== SH3BGR (SH3 domain-binding glutamic acid-rich protein), Homo sapiens ==

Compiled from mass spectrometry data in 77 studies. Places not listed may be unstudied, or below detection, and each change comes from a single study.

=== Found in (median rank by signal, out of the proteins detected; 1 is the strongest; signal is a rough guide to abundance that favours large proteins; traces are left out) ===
- type 2 skeletal muscle fibers: #89 of 1900 (1 study)
- type 1 skeletal muscle fibers: #120 of 1900 (1 study)
- soleus muscle: #230 of 4700 (2 studies, 220 to 240)
- skeletal muscle fibers: #270 of 2200 (7 studies, 140 to 450)
- skeletal muscle: #360 of 2100 (17 studies, middle half 290 to 450)
- interventricular septum: #600 of 5400 (1 study)
- right ventricle myocardium: #470 of 2600 (1 study)
- cardiac organoids: #680 of 5200 (2 studies, 630 to 730)
- muscle-tendon tissue: #560 of 3000 (1 study)
- heart: #870 of 4200 (3 studies, 590 to 1300)
- left ventricle myocardium: #730 of 2700 (2 studies, 370 to 1100)
- heart left ventricle: #930 of 3100 (3 studies, 780 to 1300)
- left ventricle: #1300 of 5600 (4 studies, 800 to 1700)
- iPSC-derived cardiomyocytes: #1000 of 3300 (5 studies, 740 to 1300)
- myocardium: #1000 of 2800 (1 study)
- cancer cell lines: #2200 of 7300 (1 study)
- cardiac microtissue: #1500 of 3300 (1 study)
- right atrial appendage: #1600 of 3900 (1 study)
- stem cell-derived cardiomyocyte aggregates: #1800 of 4000 (1 study)
- right atrium: #2500 of 5200 (2 studies)
- K562 cells: #2800 of 6900 (6 studies, 950 to 5000)
- left atrium: #2600 of 5300 (1 study)
- A2780 cells: #3300 of 7300 (3 studies, 2900 to 4600)
- PANC-1 cells: #3300 of 5900 (1 study)
- embryoid bodies: #5400 of 9500 (1 study)
- induced pluripotent stem cells: #5600 of 9600 (2 studies, 5100 to 6100)
- NCI-H660 cells: #6000 of 9500 (1 study)

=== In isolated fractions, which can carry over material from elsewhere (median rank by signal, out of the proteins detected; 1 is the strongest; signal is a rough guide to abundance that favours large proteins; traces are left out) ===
- iPSC-derived cardiomyocytes, culture medium: #120 of 1500 (1 study)
- iPSC-derived astrocytes, culture medium: #830 of 3100 (1 study)

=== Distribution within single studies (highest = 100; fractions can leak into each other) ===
- T47D cells 100, BT-20 cells 47, HCC38 cells 25, HCC1419 cells 22, down to SUM149PT cells 12
- K562 cells 100
- PANC-1 cells 100, HPAC cells 22

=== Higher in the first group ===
- doxycycline-induced AFG3L2 E408Q vs uninduced (DMSO), in human HEK cells with inducible His-tagged AFG3L2: 2.4× (n=5)
- iPSC 201B7 vs parental dermal fibroblasts, in human induced pluripotent stem cells 201B7 vs human dermal fibroblasts HDF1388 in culture: quantified only in iPSC (n=3)
- day 60 vs day 5 of maturation, cTnC D65A mutant, in human iPSC-derived cardiomyocytes: 26× (n=3)
- day 4 of differentiation vs day 0 iPSCs, in human Ff-I01 iPSCs differentiated into hepatocyte-like cells in 2D culture: 4.5× (n=2)
- day 7 of differentiation vs day 0 iPSCs, in human Ff-I01 iPSCs differentiated into hepatocyte-like cells in 2D culture: 1.5× (n=3)
- PMA vs untreated, in SNORD98-inactivated cells, in human K562 cells with SNORD98 gene inactivated: quantified only in SNORD98 KO PMA (n=4)
- PMA vs untreated, in SNORD91A-inactivated cells, in human K562 cells with SNORD91A gene inactivated: 3.7× (n=4)
- TGF-β for 48 h (samples labelled tgfb_1ug) vs untreated, in primary human kidney proximal tubular epithelial cells (hTECs) expanded in culture: 1.7× (n=3)
- TGF-β for 48 h (samples labelled tgfb_2ug) vs untreated, in primary human kidney proximal tubular epithelial cells (hTECs) expanded in culture: 1.6× (n=3)
- differentiation day 1 (24 h) vs proliferating myoblasts (day -1), in immortalized human KM155C25 skeletal muscle satellite cells: 1.6× (n=3)
- differentiation day 2 (48 h) vs proliferating myoblasts (day -1), in immortalized human KM155C25 skeletal muscle satellite cells: 1.7× (n=3)
- differentiation day 3 (72 h) vs proliferating myoblasts (day -1), in immortalized human KM155C25 skeletal muscle satellite cells: 4.4× (n=3)
- differentiation day 4 (96 h) vs proliferating myoblasts (day -1), in immortalized human KM155C25 skeletal muscle satellite cells: 8.1× (n=3)
- large cell neuroendocrine carcinoma vs adenocarcinoma, in early-stage non-small cell lung cancer tumours: 1.8× (n=10)
- IGF1 supplementation vs none, day 5 of differentiation, in primary human myotubes differentiated in culture from skeletal muscle myoblasts in serum-free medium: 1.7× (n=4)
- IGF1 supplementation vs none, day 7 of differentiation, in primary human myotubes differentiated in culture from skeletal muscle myoblasts in serum-free medium: 1.6× (n=4)
- IGF1 supplementation vs none, day 8 of differentiation, in primary human myotubes differentiated in culture from skeletal muscle myoblasts in serum-free medium: 2× (n=4)
- IGF1 supplementation vs none, day 9 of differentiation, in primary human myotubes differentiated in culture from skeletal muscle myoblasts in serum-free medium: 1.7× (n=4); this study has 3 more such comparisons
- compound T (48 h) vs DMSO, in human NCI-H660 cells: 1.8× (n=3)
- 10 µM TBBPA vs DMSO (8 days), in in vitro differentiated human SGBS adipocytes: quantified only in TBBPA 10 µM 8d (n=4)
- 10 µM TCBPA vs DMSO (8 days), in in vitro differentiated human SGBS adipocytes: quantified only in TCBPA 10 µM 8d (n=4)

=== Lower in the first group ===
- embryoid body differentiation vs undifferentiated stem cells, in embryoid bodies differentiated from human HS980 embryonic stem cells vs human HS980 embryonic stem cells: 1.8× (n=3)
- day 11 of differentiation vs day 0 iPSCs, in human Ff-I01 iPSCs differentiated into hepatocyte-like cells in 2D culture: 3.6× (n=3)
- day 13 of differentiation vs day 0 iPSCs, in human Ff-I01 iPSCs differentiated into hepatocyte-like cells in 2D culture: 6.3× (n=3)
- day 17 of differentiation vs day 0 iPSCs, in human Ff-I01 iPSCs differentiated into hepatocyte-like cells in 2D culture: 9.4× (n=2)
- day 21 of differentiation vs day 0 iPSCs, in human Ff-I01 iPSCs differentiated into hepatocyte-like cells in 2D culture: 16× (n=3)